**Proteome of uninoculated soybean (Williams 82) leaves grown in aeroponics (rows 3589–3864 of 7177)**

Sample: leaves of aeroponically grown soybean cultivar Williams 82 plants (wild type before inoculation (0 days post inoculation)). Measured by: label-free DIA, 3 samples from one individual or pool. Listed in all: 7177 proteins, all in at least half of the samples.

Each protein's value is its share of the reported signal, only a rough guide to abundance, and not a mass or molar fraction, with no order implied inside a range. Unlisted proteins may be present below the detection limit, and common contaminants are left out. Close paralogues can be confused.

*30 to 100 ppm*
  4CL2 4-coumarate--CoA ligase
  A0A0B5E2H5 glutathione dehydrogenase (ascorbate)
  A0A0R0EF94 Phosphoglycerate mutase-like protein AT74H
  A0A0R0EQL0 CASTOR/POLLUX/SYM8 ion channel conserved domain-containing protein
  A0A0R0F9R7 5'-nucleotidase domain-containing protein
  A0A0R0GA83 Malonyl-CoA decarboxylase C-terminal domain-containing protein
  A0A0R0HXH4 Methylcrotonoyl-CoA carboxylase subunit alpha, mitochondrial
  A0A0R0I842 SLH domain-containing protein
  A0A0R0IL89 Alpha-galactosidase
  A0A0R0J464 Malonate--CoA ligase
  A0A0R0JEK8 Uncharacterized protein
  A0A0R0KF64 Acyl-CoA oxidase
  A0A0R4J421 Sugar phosphate transporter domain-containing protein
  C6SWG4 40S ribosomal protein S21
  C6SYR7 (S)-ureidoglycine aminohydrolase cupin domain-containing protein
  C6T5W6 U6 snRNA-associated Sm-like protein LSm5
  C6T8G3 Arf-GAP domain-containing protein
  C6TAQ9 Haloacid dehalogenase-like hydrolase domain-containing protein 3
  C6TK03 Uncharacterized protein
  GLYMA_02G221300 DNA mismatch repair proteins mutS family domain-containing protein
  GLYMA_03G146600 Uncharacterized protein
  GLYMA_04G090300 Phosphoglycerate mutase-like protein 1
  GLYMA_05G165100 PDZ domain-containing protein
  GLYMA_08G172200 Protein Iojap, chloroplastic
  GLYMA_09G187600 Nudix hydrolase domain-containing protein
  GLYMA_10G190000 Uncharacterized protein
  GLYMA_12G121100 Uncharacterized protein
  GLYMA_15G008400 C2 domain-containing protein
  GLYMA_17G243600 Succinate dehydrogenase subunit 5, mitochondrial
  GLYMA_18G033500 Cucumisin
  GLYMA_18G257700 Aldose 1-epimerase
  GLYMA_19G261500 Calcineurin-like phosphoesterase domain-containing protein
  I1JEG8 non-specific serine/threonine protein kinase
  I1JYP9 K Homology domain-containing protein
  I1KNX3 Peptidase A1 domain-containing protein
  I1L1K9 Glycylpeptide N-tetradecanoyltransferase
  I1L6C2 Protein kinase domain-containing protein
  I1LAH8 AMMECR1 domain-containing protein
  I1LTW8 CN hydrolase domain-containing protein
  I1LXH9 Beta-carotene isomerase D27-like C-terminal domain-containing protein
  LOC100137078 Uncharacterized protein
  LOC100527811 histidinol-phosphatase
  LOC100776416 Glycosyltransferase
  LOC100776801 Peptidase M48 domain-containing protein
  LOC100777131 Glutathione hydrolase
  LOC100777777 DNA/pantothenate metabolism flavoprotein C-terminal domain-containing protein
  LOC100778396 Metallo-beta-lactamase domain-containing protein
  LOC100778487 3-ketoacyl-CoA synthase
  LOC100779657 Thioredoxin domain-containing protein
  LOC100780081 mRNA-decapping enzyme-like protein
  LOC100780736 type I protein arginine methyltransferase
  LOC100781098 Protein phosphatase 2A structural subunit
  LOC100781517 Glycosyltransferase
  LOC100781957 Protein kinase domain-containing protein
  LOC100782211 MalT-like TPR region domain-containing protein
  LOC100782744 Enoyl reductase (ER) domain-containing protein
  LOC100782992 Importin subunit alpha
  LOC100783032 Amine oxidase domain-containing protein
  LOC100783377 ABC transporter domain-containing protein
  LOC100783489 Calcium-transporting ATPase
  LOC100783648 Thioredoxin domain-containing protein
  LOC100785066 Actin-related protein 4
  LOC100785586 MBD domain-containing protein
  LOC100786123 Rhodanese domain-containing protein
  LOC100787264 TRAPP II complex TRAPPC10 C-terminal domain-containing protein
  LOC100787640 Thioredoxin domain-containing protein
  LOC100788421 Pyruvate phosphate dikinase AMP/ATP-binding domain-containing protein
  LOC100789500 Plant intracellular Ras-group-related LRR protein 4
  LOC100789811 Lysine--tRNA ligase
  LOC100793544 NADH:ubiquinone reductase (non-electrogenic)
  LOC100794718 Smr domain-containing protein
  LOC100795007 4-alpha-glucanotransferase
  LOC100796153 Vacuolar protein sorting-associated protein
  LOC100797921 Tudor domain-containing protein
  LOC100798293 acetylornithine transaminase
  LOC100798368 Lachrymatory-factor synthase
  LOC100800563 Methionine aminopeptidase
  LOC100802084 Transmembrane 9 superfamily member
  LOC100802877 RRM domain-containing protein
  LOC100804828 Anion-transporting ATPase-like domain-containing protein
  LOC100804855 Uncharacterized protein
  LOC100805842 Solanesyl diphosphate synthase
  LOC100805865 ENTH domain-containing protein
  LOC100806089 Uncharacterized protein
  LOC100806392 PDZ domain-containing protein
  LOC100806786 50S ribosomal protein L3
  LOC100807557 Sec23/Sec24 trunk domain-containing protein
  LOC100808731 Proteasome subunit alpha type
  LOC100808986 Uncharacterized protein
  LOC100809706 Peptidase A1 domain-containing protein
  LOC100810986 Amine oxidase domain-containing protein
  LOC100812607 Adenosine deaminase domain-containing protein
  LOC100812919 NAB domain-containing protein
  LOC100816614 Mg-protoporphyrin IX chelatase
  LOC100816776 STI1 domain-containing protein
  LOC100816809 Glycosyltransferase
  LOC100816906 CS domain-containing protein
  LOC100818637 Beta-galactosidase

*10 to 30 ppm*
  A0A0R0EJR6 Threonylcarbamoyl-AMP synthase
  A0A0R0EXD2 Transcription factor CBF/NF-Y/archaeal histone domain-containing protein
  A0A0R0EXE0 Calcineurin B-like protein
  A0A0R0EXI7 DNA-directed RNA polymerases I and III subunit RPAC1
  A0A0R0F4F8 AT-hook motif nuclear-localized protein
  A0A0R0FJ21 Uncharacterized protein
  A0A0R0GKW3 K Homology domain-containing protein
  A0A0R0HJA5 Superoxide dismutase
  A0A0R0HP60 Carbohydrate kinase PfkB domain-containing protein
  A0A0R0IB42 HSF-type DNA-binding domain-containing protein
  A0A0R0J4A0 Uncharacterized protein
  A0A0R0LBA6 protein-serine/threonine phosphatase
  C6SX14 Ferredoxin
  C6SZ88 Translocon-associated protein subunit beta
  C6T4K6 Uncharacterized protein
  C6TJB7 Uncharacterized protein
  copz1 Coatomer subunit zeta
  GLYMA_01G017400 RRM domain-containing protein
  GLYMA_01G222400 Uncharacterized protein
  GLYMA_02G028100 Peptidase metallopeptidase domain-containing protein
  GLYMA_03G109500 Nucleoside diphosphate kinase
  GLYMA_04G183400 Uncharacterized protein
  GLYMA_05G169200 Cupin type-1 domain-containing protein
  GLYMA_05G198300 Calcium-dependent protein kinase SK5
  GLYMA_06G098000 Uncharacterized protein
  GLYMA_06G145700 ABC1 atypical kinase-like domain-containing protein
  GLYMA_07G003500 RRM domain-containing protein
  GLYMA_07G213700 Thioredoxin domain-containing protein
  GLYMA_07G219300 Phytanoyl-CoA dioxygenase
  GLYMA_07G243900 Bet v I/Major latex protein domain-containing protein
  GLYMA_07G270800 non-specific serine/threonine protein kinase
  GLYMA_09G137200 tripeptidyl-peptidase II
  GLYMA_09G166000 eRF1 domain-containing protein
  GLYMA_09G177500 H15 domain-containing protein
  GLYMA_09G191300 non-specific serine/threonine protein kinase
  GLYMA_10G292700 Protein CLP1 homolog
  GLYMA_11G043900 Malate dehydrogenase
  GLYMA_11G124500 chitinase
  GLYMA_11G192500 Large ribosomal subunit protein bL9c
  GLYMA_12G029100 DUF3067 domain-containing protein
  GLYMA_12G078400 DNA damage-binding protein 1
  GLYMA_13G053600 Protein kinase domain-containing protein
  GLYMA_14G174100 ATP synthase 24 kDa subunit, mitochondrial
  GLYMA_16G164200 Peroxidase
  GLYMA_17G002300 NADH dehydrogenase [ubiquinone] 1 beta subcomplex subunit 3-B
  GLYMA_17G045500 PCI domain-containing protein
  GLYMA_18G061100 Asparagine synthetase [glutamine-hydrolyzing]
  GLYMA_19G002300 Bifunctional inhibitor/plant lipid transfer protein/seed storage helical domain-containing protein
  GLYMA_19G061900 Peptide deformylase
  GLYMA_19G114900 Uncharacterized protein
  GLYMA_19G119200 Cysteine synthase
  GLYMA_19G185200 Rhodanese domain-containing protein
  GLYMA_19G245900 Amine oxidase domain-containing protein
  GmIF7GT1 Isoflavone 7-O-glucosyltransferase 1
  HDA2 Histone deacetylase
  I1JHC2 C3H1-type domain-containing protein
  I1JJE3 Vta1/callose synthase N-terminal domain-containing protein
  I1JR22 ATP citrate synthase
  I1JRP8 NADP-dependent oxidoreductase domain-containing protein
  I1JV77 Uncharacterized protein
  I1K075 GDSL esterase/lipase
  I1K4J0 USP domain-containing protein
  I1KHR3 SS18 N-terminal domain-containing protein
  I1KXE1 Polygalacturonase
  I1KXJ7 AD domain-containing protein
  I1L1J3 Nucleosome assembly protein
  I1LBY1 Protein kinase domain-containing protein
  I1LF19 ACT domain-containing protein ACR
  I1LF43 Pre-mRNA-splicing factor SYF2
  I1LIT3 AAA+ ATPase domain-containing protein
  I1LT91 RRM domain-containing protein
  I1LYG4 t-SNARE coiled-coil homology domain-containing protein
  I1MQR1 GOLD domain-containing protein
  I1N9L1 peptidylprolyl isomerase
  LOC100170698 PHD finger protein ALFIN-LIKE
  LOC100305494 UspA domain-containing protein
  LOC100306522 Phytocyanin domain-containing protein
  LOC100306581 STEEP1 domain-containing protein
  LOC100499956 Nudix hydrolase domain-containing protein
  LOC100500018 peptidylprolyl isomerase
  LOC100500447 Uncharacterized protein
  LOC100527133 Glycolipid transfer protein domain-containing protein
  LOC100527652 Cytochrome b-c1 complex subunit 7
  LOC100775232 Rab-GAP TBC domain-containing protein
  LOC100775667 GRAM domain-containing protein
  LOC100776446 Aminotransferase class I/classII domain-containing protein
  LOC100776931 Carbamoyl-phosphate synthase small subunit N-terminal domain-containing protein
  LOC100777658 RRM domain-containing protein
  LOC100779608 TOG domain-containing protein
  LOC100779628 AMP-dependent synthetase/ligase domain-containing protein
  LOC100780285 DUF538 domain-containing protein
  LOC100780821 Amidase domain-containing protein
  LOC100781189 Uncharacterized protein
  LOC100781244 Glycosyltransferase
  LOC100781333 THO complex subunit 1
  LOC100782253 Fe2OG dioxygenase domain-containing protein
  LOC100783005 Glycosyltransferase
  LOC100783023 Importin N-terminal domain-containing protein
  LOC100783037 Beta-glucosidase
  LOC100784693 Uncharacterized protein
  LOC100784987 PB1 domain-containing protein
  LOC100785627 Methyltransferase type 11 domain-containing protein
  LOC100786274 O-fucosyltransferase family protein
  LOC100788256 ABC transporter domain-containing protein
  LOC100788524 TPX2 C-terminal domain-containing protein
  LOC100788806 Asparagine synthetase [glutamine-hydrolyzing]
  LOC100788868 NAD(P)H dehydrogenase (quinone)
  LOC100789057 NAD(P)H dehydrogenase (quinone)
  LOC100789754 homoserine kinase
  LOC100789951 Glyceraldehyde-3-phosphate dehydrogenase
  LOC100790369 Cell division cycle 5-like protein
  LOC100790717 Uncharacterized protein
  LOC100790723 Exocyst complex component SEC5
  LOC100791000 Lipoxygenase
  LOC100791040 Protease Do-like PDZ domain-containing protein
  LOC100791333 Matrin-type domain-containing protein
  LOC100791669 SNARE-interacting protein KEULE
  LOC100791778 PDIL7
  LOC100791847 Vesicle-fusing ATPase
  LOC100792044 Peptidase M20 dimerisation domain-containing protein
  LOC100792587 Glycosyl hydrolase family 13 catalytic domain-containing protein
  LOC100793203 Flavin-containing monooxygenase
  LOC100793309 Pyridoxal phosphate homeostasis protein
  LOC100793335 NAD(+) diphosphatase
  LOC100794470 Nucleolar protein 56
  LOC100794569 WEB family protein
  LOC100795128 Glycosyltransferase
  LOC100796815 Carboxypeptidase
  LOC100797586 RING-type domain-containing protein
  LOC100797949 Glycosyl hydrolase family 13 catalytic domain-containing protein
  LOC100799043 65-kDa microtubule-associated protein 6
  LOC100799842 Peroxygenase 5
  LOC100799910 PUA domain-containing protein
  LOC100799992 AMP-dependent synthetase/ligase domain-containing protein
  LOC100800241 COP9 signalosome complex subunit 3
  LOC100802004 Calponin-homology (CH) domain-containing protein
  LOC100802287 glucan endo-1,3-beta-D-glucosidase
  LOC100802485 FAD-dependent oxidoreductase domain-containing protein 1
  LOC100803466 Uncharacterized protein
  LOC100803741 CobQ/CobB/MinD/ParA nucleotide binding domain-containing protein
  LOC100803952 DUF7705 domain-containing protein
  LOC100805370 PX domain-containing protein
  LOC100806019 Pre-mRNA-processing protein 40A
  LOC100806185 Uncharacterized protein
  LOC100806417 ER membrane protein complex subunit 4
  LOC100806613 Glyoxalase-like domain-containing protein
  LOC100806647 Alpha-mannosidase
  LOC100806917 Cytochrome b-c1 complex subunit Rieske, mitochondrial
  LOC100807306 Transmembrane 9 superfamily member
  LOC100807370 C2 domain-containing protein
  LOC100807522 Ubiquitin thioesterase OTU
  LOC100808927 peptidylprolyl isomerase
  LOC100810130 AMP-dependent synthetase/ligase domain-containing protein
  LOC100810630 Protein TIC110, chloroplastic
  LOC100810738 Suppressor of forked domain-containing protein
  LOC100811136 Protein TIC 22-like, chloroplastic
  LOC100811998 Protein RETICULATA-RELATED 4, chloroplastic
  LOC100812154 Uncharacterized protein
  LOC100812325 UBX domain-containing protein
  LOC100812398 Triosephosphate isomerase, chloroplastic
  LOC100812843 non-specific serine/threonine protein kinase
  LOC100813258 RING-type domain-containing protein
  LOC100814321 TatD related DNase
  LOC100814557 Lipocalin/cytosolic fatty-acid binding domain-containing protein
  LOC100814644 methionine--tRNA ligase
  LOC100815745 Damage-control phosphatase ARMT1-like metal-binding domain-containing protein
  LOC100815943 Fructose-1,6-bisphosphatase, cytosolic
  LOC100816692 Tudor domain-containing protein
  LOC100817651 Proliferating cell nuclear antigen
  LOC100818344 Protein kinase domain-containing protein
  LOC100818488 Protein kinase domain-containing protein
  LOC100818822 alpha,alpha-trehalose-phosphate synthase (UDP-forming)
  LOC100819290 Uncharacterized protein
  LOC100819730 Sucrose synthase
  LOC100819847 Pyrophosphate--fructose 6-phosphate 1-phosphotransferase subunit alpha
  LOC100820205 IST1-like protein
  LOC100820420 PB1 domain-containing protein
  TAP2/TAP1 Probable acetyltransferase TAP2